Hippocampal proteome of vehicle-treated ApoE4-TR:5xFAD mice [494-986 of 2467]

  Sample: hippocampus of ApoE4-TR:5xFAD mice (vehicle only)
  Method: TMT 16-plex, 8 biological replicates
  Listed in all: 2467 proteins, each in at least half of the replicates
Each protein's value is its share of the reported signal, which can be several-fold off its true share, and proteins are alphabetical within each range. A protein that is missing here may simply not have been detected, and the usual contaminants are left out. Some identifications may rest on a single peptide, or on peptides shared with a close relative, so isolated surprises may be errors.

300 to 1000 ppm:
  Abi1 Isoform of Q8CBW3, Abl interactor 1
  Acadl Isoform of P51174, Long-chain-specific acyl-CoA dehydrogenase, mitochondrial
  Acot2 Acyl-coenzyme A thioesterase 2, mitochondrial
  Acsbg1 Long-chain-fatty-acid--CoA ligase ACSBG1
  Acsl6 Isoform of Q91WC3, Acyl-CoA synthetase long-chain family member 6
  Actn4 Isoform of P57780, Alpha-actinin-4
  Add1 Alpha-adducin
  Add2 Beta-adducin
  Ahcy Adenosylhomocysteinase
  Ahsa1 Activator of 90 kDa heat shock protein ATPase homolog 1
  Ak4 Adenylate kinase 4, mitochondrial
  Ank3 Isoform of G5E8K5, Ankyrin-3
  Ap1g1 Isoform of P22892, AP-1 complex subunit gamma
  Arfgap1 Isoform of Q9EPJ9, ADP-ribosylation factor GTPase-activating protein 1
  Arpc5l Actin-related protein 2/3 complex subunit 5-like protein
  Atl1 Atlastin-1
  Atp5mg ATP synthase F(0) complex subunit g, mitochondrial
  Bcas1 Breast carcinoma-amplified sequence 1 homolog
  Bdh1 D-beta-hydroxybutyrate dehydrogenase, mitochondrial
  Bpnt1 3'(2'),5'-bisphosphate nucleotidase 1
  Cacna2d1 Voltage-dependent calcium channel subunit alpha-2/delta-1
  Camk1d Calcium/calmodulin-dependent protein kinase type 1D
  Cisd1 CDGSH iron-sulfur domain-containing protein 1
  Clasp2 Isoform of Q8BRT1, CLIP-associating protein 2
  Clip2 CAP-Gly domain-containing linker protein 2
  Cltb Clathrin light chain B
  Clu Clusterin
  Cndp2 Cytosolic non-specific dipeptidase
  Cntnap1 Contactin-associated protein 1
  Cops2 COP9 signalosome complex subunit 2
  Coro1b Coronin-1B
  Coro1c Coronin-1C
  Coro2b Coronin-2B
  Cpe Carboxypeptidase E
  Cspg5 Chondroitin sulfate proteoglycan 5
  Csrp1 Cysteine and glycine-rich protein 1
  Cst3 Cystatin-C
  Ddost Dolichyl-diphosphooligosaccharide--protein glycosyltransferase 48 kDa subunit
  Dnaja2 DnaJ homolog subfamily A member 2
  Dpysl4 Isoform of O35098, Dihydropyrimidinase-related protein 4
  Dpysl5 Dihydropyrimidinase-related protein 5
  Eef1b Elongation factor 1-beta
  Ehd3 EH domain-containing protein 3
  Eif4a2 Eukaryotic initiation factor 4A-II
  Elob Elongin-B
  Eprs1 Bifunctional glutamate/proline--tRNA ligase
  Ezr Ezrin
  Farsb Phenylalanine--tRNA ligase beta subunit
  Fgf12 Fibroblast growth factor 12
  Fkbp3 Peptidyl-prolyl cis-trans isomerase FKBP3
  Fscn1 Fascin
  Gad1 Glutamate decarboxylase 1
  Ganab Neutral alpha-glucosidase AB
  Get3 ATPase GET3
  Gm7324 Predicted gene 7324
  Gmps GMP synthase [glutamine-hydrolyzing]
  Gnai1 Guanine nucleotide-binding protein G(i) subunit alpha-1
  Gpd1 Glycerol-3-phosphate dehydrogenase [NAD(+)], cytoplasmic
  Grb2 Growth factor receptor-bound protein 2
  H1-5 Histone H1.5
  H2az1 Histone H2A.Z
  Hgs Isoform of Q99LI8, Hepatocyte growth factor-regulated tyrosine kinase substrate
  Hmgb1 High mobility group protein B1
  Hprt1 Hypoxanthine-guanine phosphoribosyltransferase
  Icam5 Intercellular adhesion molecule 5
  Itpka Inositol-trisphosphate 3-kinase A
  Ivd Isovaleryl-CoA dehydrogenase, mitochondrial
  Khdrbs1 KH domain-containing, RNA-binding, signal transduction-associated protein 1
  Kiaa0513 Uncharacterized protein KIAA0513
  Kras GTPase KRas
  L1cam Neural cell adhesion molecule L1
  Lasp1 LIM and SH3 domain protein 1
  Letm1 Mitochondrial proton/calcium exchanger protein
  Lmna Prelamin-A/C
  Lonp1 Lon protease homolog, mitochondrial
  Lrp1 Isoform of Q91ZX7, Low density lipoprotein receptor-related protein 1
  Macroh2a1 Core histone macro-H2A.1
  Maoa Amine oxidase [flavin-containing] A
  Map2k4 Dual specificity mitogen-activated protein kinase kinase 4
  Map4 Isoform of P27546, Microtubule-associated protein
  Marcks Myristoylated alanine-rich C-kinase substrate
  Me3 NADP-dependent malic enzyme, mitochondrial
  Mink1 Misshapen-like kinase 1
  Mtarc2 Mitochondrial amidoxime reducing component 2
  Mtch2 Mitochondrial carrier homolog 2
  Myh9 Myosin-9
  Myo18a Isoform of Q9JMH9, Unconventional myosin-XVIIIa
  Ncam2 Neural cell adhesion molecule 2
  Ndufa12 Isoform of Q7TMF3, NADH dehydrogenase [ubiquinone] 1 alpha subcomplex subunit 12
  Ndufa8 NADH dehydrogenase [ubiquinone] 1 alpha subcomplex subunit 8
  Ndufa9 NADH dehydrogenase [ubiquinone] 1 alpha subcomplex subunit 9, mitochondrial
  Ndufb9 NADH dehydrogenase [ubiquinone] 1 beta subcomplex subunit 9
  Ndufs4 Isoform of Q9CXZ1, NADH dehydrogenase [ubiquinone] iron-sulfur protein 4, mitochondrial
  Ndufs7 NADH dehydrogenase [ubiquinone] iron-sulfur protein 7, mitochondrial
  Nrgn Neurogranin
  Ogdhl Isoform of E9Q7L0, Ogdhl protein
  Pabpc1 Polyadenylate-binding protein 1
  Pcca Propionyl-CoA carboxylase alpha chain, mitochondrial
  Pdcd6ip Programmed cell death 6-interacting protein
  Pdxp Chronophin
  Pfn2 Profilin-2
  Pgam1 Phosphoglycerate mutase 1
  Pgm2l1 Glucose 1,6-bisphosphate synthase
  Pgp Glycerol-3-phosphate phosphatase
  Phyhip Phytanoyl-CoA hydroxylase-interacting protein
  Pi4ka Phosphatidylinositol 4-kinase alpha
  Ppa1 Inorganic pyrophosphatase
  Ppfia3 Liprin-alpha-3
  Ppp1r9b Neurabin-2
  Ppp2r2a Serine/threonine-protein phosphatase 2A 55 kDa regulatory subunit B alpha isoform
  Prkar2a Isoform of P12367, Protein kinase, cAMP dependent regulatory, type II alpha
  Prkce Protein kinase C epsilon type
  Psma1 Proteasome subunit alpha type-1
  Psmd13 26S proteasome non-ATPase regulatory subunit 13
  Ptk2b Protein-tyrosine kinase 2-beta
  Ptpa Serine/threonine-protein phosphatase 2A activator
  Pygm Glycogen phosphorylase, muscle form
  Rab10 Ras-related protein Rab-10
  Rab18 Ras-related protein Rab-18
  Rac1 Isoform of P63001, RAS-related C3 botulinum substrate 1, isoform CRA_a
  Rap1gap2 Isoform of Q5SVL6, Rap1 GTPase-activating protein 2
  Rap1gds1 Rap1 GTPase-GDP dissociation stimulator 1
  Rap2b Ras-related protein Rap-2b
  Rock2 Isoform of P70336, Rho-associated protein kinase 2
  Rpl10a Large ribosomal subunit protein uL1
  Rpl10l Large ribosomal subunit protein uL16-like
  Rpl13 Large ribosomal subunit protein eL13
  Rpl14 Large ribosomal subunit protein eL14
  Rpl23a Large ribosomal subunit protein uL23
  Rpl24 Large ribosomal subunit protein eL24
  Rpl26 Large ribosomal subunit protein uL24
  Rpl34 Large ribosomal subunit protein eL34
  Rplp0 Large ribosomal subunit protein uL10
  Rpn1 Dolichyl-diphosphooligosaccharide--protein glycosyltransferase subunit 1
  Ryr2 Ryanodine receptor 2
  Sccpdh Saccharopine dehydrogenase-like oxidoreductase
  Scn2a Sodium channel protein type 2 subunit alpha
  Sec14l2 SEC14-like protein 2
  Septin2 Septin-2
  Sfxn5 Sideroflexin-5
  Sirt2 NAD-dependent protein deacetylase sirtuin-2
  Snx12 Isoform of O70493, Sorting nexin-12
  Sod1 Superoxide dismutase [Cu-Zn]
  Stx1a Syntaxin-1A
  Thop1 Isoform of Q8C1A5, Thimet oligopeptidase
  Tmod2 Tropomodulin-2
  Ttc7b Isoform of E9Q6P5, Tetratricopeptide repeat protein 7B
  Vapb Isoform of Q9QY76, Vesicle-associated membrane protein, associated protein B and C
  Vps29 Vacuolar protein sorting-associated protein 29
  Vps35 Vacuolar protein sorting-associated protein 35
  Wars1 Tryptophan--tRNA ligase, cytoplasmic
  Wbp2 WW domain-binding protein 2

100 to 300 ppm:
  2010300C02Rik RIKEN cDNA 2010300C02 gene
  Abhd12 Lysophosphatidylserine lipase ABHD12
  Ablim2 Isoform of Q8BL65, Actin-binding LIM protein 2
  Acad9 Complex I assembly factor ACAD9, mitochondrial
  Acadvl Very long-chain specific acyl-CoA dehydrogenase, mitochondrial
  Aco1 Cytoplasmic aconitate hydratase
  Acp1 Isoform of Q9D358, Acp1 protein
  Acsl1 Isoform of P41216, Long-chain-fatty-acid--CoA ligase 1
  Acyp2 Acylphosphatase-2
  Adcy9 Adenylate cyclase type 9
  Adss2 Adenylosuccinate synthetase isozyme 2
  Afg3l2 Mitochondrial inner membrane m-AAA protease component AFG3L2
  Agap2 Arf-GAP with GTPase, ANK repeat and PH domain-containing protein 2
  Agap3 Isoform of Q8VHH5, Arf-GAP with GTPase, ANK repeat and PH domain-containing protein 3
  Agk Acylglycerol kinase, mitochondrial
  Agl Amylo-1,6-glucosidase, 4-alpha-glucanotransferase
  Ahcyl2 Isoform of Q68FL4, Adenosylhomocysteinase
  Ak3 GTP:AMP phosphotransferase AK3, mitochondrial
  Ak5 Adenylate kinase isoenzyme 5
  Aldh18a1 Delta-1-pyrroline-5-carboxylate synthase
  Aldh7a1 Alpha-aminoadipic semialdehyde dehydrogenase
  Aldh9a1 4-trimethylaminobutyraldehyde dehydrogenase
  Ampd2 AMP deaminase 2
  Anxa7 Isoform of Q07076, Annexin
  Ap2s1 AP-2 complex subunit sigma
  Apoe Apolipoprotein E
  App Amyloid-beta precursor protein
  Arf5 ADP-ribosylation factor 5
  Arl6ip5 PRA1 family protein 3
  Armt1 Damage-control phosphatase ARMT1
  Asns Asparagine synthetase [glutamine-hydrolyzing]
  Asrgl1 Isoaspartyl peptidase/L-asparaginase
  Ass1 Argininosuccinate synthase
  Atic Bifunctional purine biosynthesis protein ATIC
  Atp1b3 Sodium/potassium-transporting ATPase subunit beta-3
  Atp2b4 Isoform of Q6Q477, Calcium-transporting ATPase
  Atp5if1 ATPase inhibitor, mitochondrial
  Atp6v1g2 V-type proton ATPase subunit G 2
  Bag6 Large proline-rich protein BAG6
  Bcat1 Isoform of P24288, Branched-chain-amino-acid aminotransferase
  Bsg Basigin
  C1qb Complement C1q subcomponent subunit B
  Cab39 Calcium-binding protein 39
  Cadm3 Isoform of Q99N28, Cell adhesion molecule 3
  Cadm4 Cell adhesion molecule 4
  Calb1 Calbindin
  Calb2 Calretinin
  Camk2g Isoform of Q923T9, Calcium/calmodulin-dependent protein kinase type II subunit gamma
  Camk4 Calcium/calmodulin-dependent protein kinase type IV
  Capns1 Calpain small subunit 1
  Capza2 F-actin-capping protein subunit alpha-2
  Caskin1 Caskin-1
  Cd47 Isoform of Q61735, Leukocyte surface antigen CD47
  Cdk5 Cyclin-dependent kinase 5
  Cdv3 Protein CDV3
  Chchd3 Isoform of Q9CRB9, MICOS complex subunit
  Chchd6 MICOS complex subunit Mic25
  Clasp1 Isoform of Q80TV8, CLIP-associating protein 1
  Clvs1 Clavesin-1
  Cmpk1 UMP-CMP kinase
  Copa Isoform of Q8CIE6, Coatomer subunit alpha
  Cops3 COP9 signalosome complex subunit 3
  Cops4 COP9 signalosome complex subunit 4
  Cops7a COP9 signalosome complex subunit 7a
  Crip2 Cysteine-rich protein 2
  Csde1 Cold shock domain-containing protein E1
  Ctnna2 Catenin alpha-2
  Cyb5r1 NADH-cytochrome b5 reductase 1
  Cyp46a1 Cholesterol 24-hydroxylase
  Cyrib CYFIP-related Rac1 interactor B
  Dbn1 Drebrin
  Dclk1 Serine/threonine-protein kinase DCLK1
  Ddx1 ATP-dependent RNA helicase DDX1
  Ddx17 Isoform of Q501J6, DEAD (Asp-Glu-Ala-Asp) box polypeptide 17, isoform CRA_a
  Ddx39b Spliceosome RNA helicase Ddx39b
  Ddx3x ATP-dependent RNA helicase DDX3X
  Decr1 2,4-dienoyl-CoA reductase [(3E)-enoyl-CoA-producing], mitochondrial
  Dhx9 Isoform of O70133, ATP-dependent RNA helicase A
  Dlg2 Isoform of Q91XM9, Disks large homolog 2
  Dlg3 Disks large homolog 3
  Dnajc6 Auxilin
  Dnm3 Isoform of Q8BZ98, Dynamin-3
  Dnpep Isoform of Q9Z2W0, Aspartyl aminopeptidase
  Drg2 Developmentally-regulated GTP-binding protein 2
  Dtd1 D-aminoacyl-tRNA deacylase 1
  Dus3l Isoform of Q91XI1, tRNA-dihydrouridine(47) synthase
  Dync1li1 Cytoplasmic dynein 1 light intermediate chain 1
  Eci1 Enoyl-CoA delta isomerase 1, mitochondrial
  Eef1d Isoform of P57776, Elongation factor 1-delta
  Eif4h Eukaryotic translation initiation factor 4H
  Eif5 Eukaryotic translation initiation factor 5
  Eif5a Eukaryotic translation initiation factor 5A-1
  Elavl4 ELAV-like protein 4
  Elmo2 Engulfment and cell motility protein 2
  Enoph1 Enolase-phosphatase E1
  Enpp6 Glycerophosphocholine cholinephosphodiesterase ENPP6
  Epn1 Epsin-1
  Eps15l1 Epidermal growth factor receptor substrate 15-like 1
  Etfa Electron transfer flavoprotein subunit alpha, mitochondrial
  Etfdh Electron transfer flavoprotein-ubiquinone oxidoreductase, mitochondrial
  Etl4 Isoform of A2AQ25, Enhancer trap locus 4
  Exog Isoform of Q8C163, Nuclease EXOG, mitochondrial
  Fam213a Isoform of Q9CYH2, Redox-regulatory protein FAM213A
  Farp1 FERM, ARHGEF and pleckstrin domain-containing protein 1
  Farsa Phenylalanine--tRNA ligase alpha subunit
  Fech Ferrochelatase, mitochondrial
  Fkbp1a Isoform of P26883, Peptidylprolyl isomerase
  Fkbp2 Peptidyl-prolyl cis-trans isomerase FKBP2
  Flot2 Isoform of Q60634, Flotillin 2, isoform CRA_a
  Fus RNA-binding protein FUS
  Fyn Tyrosine-protein kinase Fyn
  G3bp2 Ras GTPase-activating protein-binding protein 2
  G6pdx Glucose-6-phosphate 1-dehydrogenase X
  Gabarapl2 Gamma-aminobutyric acid receptor-associated protein-like 2
  Gap43 Neuromodulin
  Gars1 Glycine--tRNA ligase
  Gde1 Glycerophosphodiester phosphodiesterase 1
  Glrx3 Isoform of Q9CQM9, Glutaredoxin-3
  Gltp Glycolipid transfer protein
  Gm10036 Predicted gene 10036
  Gnaz Guanine nucleotide-binding protein G(z) subunit alpha
  Gnb5 Guanine nucleotide-binding protein subunit beta-5
  Gpm6a Neuronal membrane glycoprotein M6-a
  Grin2b Isoform of Q01097, Glutamate receptor ionotropic, NMDA 2B
  Grk2 Beta-adrenergic receptor kinase 1
  Grpel1 GrpE protein homolog 1, mitochondrial
  Gsk3b Isoform of Q9WV60, Glycogen synthase kinase-3 beta
  Gsn Gelsolin
  Gsto1 Glutathione S-transferase omega-1
  Hars1 Histidine--tRNA ligase, cytoplasmic
  Hibch 3-hydroxyisobutyryl-CoA hydrolase, mitochondrial
  Hint1 Adenosine 5'-monophosphoramidase HINT1
  Hnrnpa3 Heterogeneous nuclear ribonucleoprotein A3
  Hnrnpd Isoform of Q60668, Heterogeneous nuclear ribonucleoprotein D, isoform CRA_a
  Hnrnpl Isoform of Q8R081, Heterogeneous nuclear ribonucleoprotein L
  Hnrnpm Heterogeneous nuclear ribonucleoprotein M
  Hnrnpu Heterogeneous nuclear ribonucleoprotein U
  Hnrnpul2 Heterogeneous nuclear ribonucleoprotein U-like protein 2
  Hsd17b12 Very-long-chain 3-oxoacyl-CoA reductase
  Hspa1b Heat shock 70 kDa protein 1B
  Hspa2 Heat shock-related 70 kDa protein 2
  Hyou1 Hypoxia up-regulated protein 1
  Iars1 Isoleucine--tRNA ligase, cytoplasmic
  Ipo7 Importin-7
  Itpr1 Inositol 1,4,5-trisphosphate-gated calcium channel ITPR1
  Khsrp Far upstream element-binding protein 2
  Kif1a Isoform of P33173, Kinesin-like protein KIF1A
  Kif21a Isoform of Q9QXL2, Kinesin-like protein KIF21A
  Klc2 Isoform of O88448, Kinesin light chain 2
  Lmnb2 Isoform of P21619, Lamin-B2
  Lrrc59 Leucine-rich repeat-containing protein 59
  Lrrc7 Isoform of Q80TE7, Leucine-rich repeat-containing protein 7
  Luc7l Putative RNA-binding protein Luc7-like 1
  Madd Isoform of Q80U28, MAP kinase-activating death domain protein
  Mag Myelin-associated glycoprotein
  Mal2 Protein MAL2
  Maob Amine oxidase [flavin-containing] B
  Mapre1 Microtubule-associated protein RP/EB family member 1
  Mark3 Isoform of Q03141, Non-specific serine/threonine protein kinase
  Mars Isoform of Q68FL6, Methionine--tRNA ligase, cytoplasmic
  Mat2b Methionine adenosyltransferase 2 subunit beta
  Me1 NADP-dependent malic enzyme
  Mpp2 MAGUK p55 subfamily member 2
  Mtatp8 ATP synthase F(0) complex subunit 8
  Mtcl3 Microtubule cross-linking factor 3
  Mthfd1 C-1-tetrahydrofolate synthase, cytoplasmic
  Mthfd1l Monofunctional C1-tetrahydrofolate synthase, mitochondrial
  Mtx2 Metaxin-2
  Mydgf Myeloid-derived growth factor
  Myl12b Myosin regulatory light chain 12B
  Nampt Nicotinamide phosphoribosyltransferase
  Naxe NAD(P)H-hydrate epimerase
  Nbea Neurobeachin
  Ndrg3 Isoform of Q9QYF9, Ndrg3 protein
  Ndrg4 Protein NDRG4
  Ndufa2 NADH dehydrogenase [ubiquinone] 1 alpha subcomplex subunit 2
  Ndufa3 NADH dehydrogenase [ubiquinone] 1 alpha subcomplex subunit 3
  Ndufa7 NADH dehydrogenase [ubiquinone] 1 alpha subcomplex subunit 7
  Ndufb11 NADH dehydrogenase [ubiquinone] 1 beta subcomplex subunit 11, mitochondrial
  Ndufb4 NADH dehydrogenase [ubiquinone] 1 beta subcomplex subunit 4
  Ndufs8 NADH dehydrogenase [ubiquinone] iron-sulfur protein 8, mitochondrial
  Ndufv2 NADH dehydrogenase [ubiquinone] flavoprotein 2, mitochondrial
  Necab2 N-terminal EF-hand calcium-binding protein 2
  Nedd4 E3 ubiquitin-protein ligase NEDD4
  Negr1 Neuronal growth regulator 1
  Nherf1 Na(+)/H(+) exchange regulatory cofactor NHE-RF1
  Nipsnap1 Protein NipSnap homolog 1
  Nptx1 Neuronal pentraxin-1
  Nptxr Isoform of Q99J85, Neuronal pentraxin receptor
  Nrxn1 Neurexin-1
  Nrxn3 Neurexin-3
  Nsfl1c NSFL1 cofactor p47
  Nudt3 Diphosphoinositol polyphosphate phosphohydrolase 1
  Numbl Numb-like protein
  Oat Ornithine aminotransferase, mitochondrial
  Ola1 Obg-like ATPase 1
  Omg Isoform of Q63912, Oligodendrocyte-myelin glycoprotein
  Pafah1b2 Platelet-activating factor acetylhydrolase IB subunit alpha2
  Pccb Propionyl-CoA carboxylase beta chain, mitochondrial
  Pcdh1 Isoform of F7BJK1, Protocadherin 1
  Pck2 Isoform of Q8BH04, Phosphoenolpyruvate carboxykinase
  Pclo Protein piccolo
  Pde1a Dual specificity calcium/calmodulin-dependent 3',5'-cyclic nucleotide phosphodiesterase 1A
  Pdia4 Isoform of P08003, Protein disulfide-isomerase A4
  Pdpk1 3-phosphoinositide-dependent protein kinase 1
  Pdxk Pyridoxal kinase
  Pepd Xaa-Pro dipeptidase
  Pfdn1 Isoform of Q9CWM4, Prefoldin 1
  Pip4k2a Phosphatidylinositol 5-phosphate 4-kinase type-2 alpha
  Pip4k2b Phosphatidylinositol 5-phosphate 4-kinase type-2 beta
  Pip5k1c Isoform of O70161, Phosphatidylinositol 4-phosphate 5-kinase type-1 gamma
  Pld3 5'-3' exonuclease PLD3
  Por NADPH--cytochrome P450 reductase
  Ppfia2 Isoform of Q8BSS9, Liprin-alpha-2
  Ppif Peptidyl-prolyl cis-trans isomerase F, mitochondrial
  Ppp1cb Serine/threonine-protein phosphatase PP1-beta catalytic subunit
  Ppp2r5d Serine/threonine-protein phosphatase 2A 56 kDa regulatory subunit
  Ppp2r5e Serine/threonine-protein phosphatase 2A 56 kDa regulatory subunit epsilon isoform
  Ppp3cb Serine/threonine-protein phosphatase 2B catalytic subunit beta isoform
  Ppp5c Serine/threonine-protein phosphatase 5
  Ppt1 Palmitoyl-protein thioesterase 1
  Prep Prolyl endopeptidase
  Prkaca cAMP-dependent protein kinase catalytic subunit alpha
  Prkacb cAMP-dependent protein kinase catalytic subunit beta
  Prkcsh Glucosidase 2 subunit beta
  Prmt1 Protein arginine N-methyltransferase 1
  Prnp Major prion protein
  Prpf8 Pre-mRNA-processing-splicing factor 8
  Prrt2 Proline-rich transmembrane protein 2
  Psma3 Proteasome subunit alpha type-3
  Psma4 Proteasome subunit alpha type-4
  Psma6 Proteasome subunit alpha type-6
  Psmb4 Proteasome subunit beta type-4
  Psmb6 Proteasome subunit beta type-6
  Psmc2 Isoform of P46471, 26S proteasome regulatory subunit 7
  Psmc3 Isoform of O88685, 26S proteasome regulatory subunit 6A
  Psmc4 26S proteasome regulatory subunit 6B
  Psmd11 26S proteasome non-ATPase regulatory subunit 11
  Psmd2 26S proteasome non-ATPase regulatory subunit 2
  Psmd3 26S proteasome non-ATPase regulatory subunit 3
  Psmd5 26S proteasome non-ATPase regulatory subunit 5
  Psmd8 26S proteasome non-ATPase regulatory subunit 8
  Rab35 Ras-related protein Rab-35
  Rab5a Ras-related protein Rab-5A
  Rab8b Ras-related protein Rab-8B
  Rabgap1 Rab GTPase-activating protein 1
  Rack1 Small ribosomal subunit protein RACK1
  Rala Ras-related protein Ral-A
  Ranbp1 Ran-specific GTPase-activating protein
  Rasal1 RasGAP-activating-like protein 1
  Reep5 Isoform of Q60870, Receptor expression-enhancing protein
  Rgs7 Isoform of O54829, Regulator of G-protein-signaling 7
  Rheb GTP-binding protein Rheb
  Rhoa Transforming protein RhoA
  Rhob Rho-related GTP-binding protein RhoB
  Rida 2-iminobutanoate/2-iminopropanoate deaminase
  Rims1 Regulating synaptic membrane exocytosis protein 1
  Rogdi Protein rogdi homolog
  Rpl17 Large ribosomal subunit protein uL22
  Rpl19 Large ribosomal subunit protein eL19
  Rpl21 Large ribosomal subunit protein eL21
  Rpl27 Large ribosomal subunit protein eL27
  Rpl27a Large ribosomal subunit protein uL15
  Rpl29 Large ribosomal subunit protein eL29
  Rpl36 Large ribosomal subunit protein eL36
  Rpl7a Large ribosomal subunit protein eL8
  Rplp2 Large ribosomal subunit protein P2
  Rps10 Small ribosomal subunit protein eS10
  Rps12 Isoform of P63323, 40S ribosomal protein S12
  Rps15a Small ribosomal subunit protein uS8
  Rps17 Small ribosomal subunit protein eS17
  Rps6 Small ribosomal subunit protein eS6
  Rpsa Small ribosomal subunit protein uS2
  Rtcb RNA-splicing ligase RtcB homolog
  Ruvbl1 RuvB-like 1
  S100a13 Isoform of P97352, Protein S100-A13
  Samm50 Sorting and assembly machinery component 50 homolog
  Sar1a Isoform of P36536, GTP-binding protein SAR1a
  Sars Isoform of P26638, Serine--tRNA ligase, cytoplasmic
  Scrn1 Secernin-1
  Sdhd Succinate dehydrogenase [ubiquinone] cytochrome b small subunit, mitochondrial
  Sec23ip Isoform of Q6NZC7, SEC23-interacting protein
  Sec31a Protein transport protein Sec31A
  Sept5 Isoform of Q9Z2Q6, Septin-5
  Sept8 Isoform of Q8CHH9, Septin-8
  Serpinb6a Isoform of Q60854, Serine (or cysteine) peptidase inhibitor, clade B, member 6a
  Sh3bgrl Adapter Sh3bgrl
  Sh3gl1 Endophilin-A2
  Sh3gl3 Isoform of Q62421, Endophilin-A3
  Shank1 SH3 and multiple ankyrin repeat domains protein 1
  Sirpa Isoform of P97797, Signal-regulatory protein alpha
  Slc1a3 Excitatory amino acid transporter 1
  Slc25a23 Mitochondrial adenyl nucleotide antiporter SLC25A23
  Slc2a3 Solute carrier family 2, facilitated glucose transporter member 3
  Slc4a10 Sodium-driven chloride bicarbonate exchanger
  Slc8a1 Isoform of P70414, Slc8a1 protein
  Sncb Beta-synuclein
  Snrnp200 U5 small nuclear ribonucleoprotein 200 kDa helicase
  Snrpd3 Small nuclear ribonucleoprotein Sm D3
  Snta1 Alpha-1-syntrophin
  Snx1 Sorting nexin-1
  Snx3 Sorting nexin-3
  Sptb Isoform of P15508, Spectrin beta chain
  Src Proto-oncogene tyrosine-protein kinase Src
  Srsf3 Serine/arginine-rich splicing factor 3
  Srsf4 Isoform of Q8VE97, Serine/arginine-rich-splicing factor 4
  Ssb Lupus La protein homolog
  Strap Serine-threonine kinase receptor-associated protein
  Strip1 Striatin-interacting protein 1
  Stum Isoform of Q0VBF8, Protein stum homolog
  Stx12 Syntaxin-12
  Tbca Tubulin-specific chaperone A
  Tceal5 Transcription elongation factor A protein-like 5
  Tcp1 T-complex protein 1 subunit alpha
  Timm9 Mitochondrial import inner membrane translocase subunit Tim9
  Tln1 Talin-1
  Tom1l2 TOM1-like protein 2
  Tpm1 Isoform of P58771, Tropomyosin alpha-1 chain
  Tppp3 Tubulin polymerization-promoting protein family member 3
  Trim3 Tripartite motif-containing protein 3
  Tsg101 Tumor susceptibility gene 101 protein
  Ttc9b Tetratricopeptide repeat protein 9B
  Tubb3 Tubulin beta-3 chain
  Twf1 Twinfilin-1
  Uqcrfs1 Cytochrome b-c1 complex subunit Rieske, mitochondrial
  Uso1 General vesicular transport factor p115
  Usp14 Ubiquitin carboxyl-terminal hydrolase 14
  Usp9x Ubiquitin carboxyl-terminal hydrolase 9X
  Vamp2 Isoform of P63044, Vesicle-associated membrane protein 2
  Vapa Vesicle-associated membrane protein-associated protein A
  Vars1 Valine--tRNA ligase
  Vat1l Synaptic vesicle membrane protein VAT-1 homolog-like
  Vcan Versican core protein
  Vcl Vinculin
  Vps26a Vacuolar protein sorting-associated protein 26A
  Vps4a Vacuolar protein sorting-associated protein 4A
  Wasf1 Actin-binding protein WASF1
  Wasl Actin nucleation-promoting factor WASL
  Wdr47 WD repeat-containing protein 47
  Wipf3 WAS/WASL-interacting protein family member 3
  Xpnpep1 Isoform of Q6P1B1, X-prolyl aminopeptidase (Aminopeptidase P) 1, soluble, isoform CRA_b